Title: Ebf1 (Transcription factor COE1) in Mus musculus

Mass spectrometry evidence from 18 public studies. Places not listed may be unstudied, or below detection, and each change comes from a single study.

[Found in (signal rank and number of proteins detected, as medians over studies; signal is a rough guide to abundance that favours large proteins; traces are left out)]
• bone marrow pro/pre-B cells | rank 890 of 4200 (1 study)
• pre-B cells | rank 1000 of 3000 (2 studies, 1000 to 1100)
• B cells | rank 2600 of 6500 (3 studies, 2200 to 3200)
• glomerulus | rank 2900 of 7400 (2 studies, 1900 to 3900)
• fibroblasts | rank 3000 of 7900 (1 study)
• activated B cells | rank 3100 of 7800 (2 studies, 2300 to 3900)
• glomeruli | rank 4400 of 9700 (1 study)
• subcutaneous white adipose tissue | rank 3600 of 6100 (3 studies, 3600 to 4800)
• kidney glomerulus | rank 4600 of 8800 (1 study)
• gonadal adipose tissue | rank 4300 of 6400 (1 study)
• spleen | rank 5200 of 8600 (2 studies, 4100 to 6200)
• thoracic aorta | rank 5200 of 7900 (1 study)
• subcutaneous adipose tissue | rank 5700 of 8700 (1 study)

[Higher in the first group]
• TLR9 ligand added vs none, in wild-type B cells stimulated with anti-IgM and anti-CD40, in splenic CD23+ B cells from mice, purified and stimulated in vitro: 1.6× (n=4)
• TLR9 ligand added vs none, in Rock1 knockout B cells stimulated with anti-IgM and anti-CD40, in splenic CD23+ B cells from mice, purified and stimulated in vitro: 1.5× (n=4)

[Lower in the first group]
• LPS and IL-4 (24 h) vs naive, in CD19+ B cells sorted from lymph nodes of adult C57BL/6 mice: 1.6× (n=3)
• anti-CD40 (40 h) vs naive, in B cells purified from lymph nodes of adult C57BL/6 mice: 1.7× (n=3)
• anti-CD40 + IL-4 (40 h) vs naive, in B cells purified from lymph nodes of adult C57BL/6 mice: 2.7× (n=3)
• anti-IgM (40 h) vs naive, in B cells purified from lymph nodes of adult C57BL/6 mice: 2.7× (n=3)
• anti-IgM + anti-CD40 (40 h) vs naive, in B cells purified from lymph nodes of adult C57BL/6 mice: 2.9× (n=3); this study has 2 more such comparisons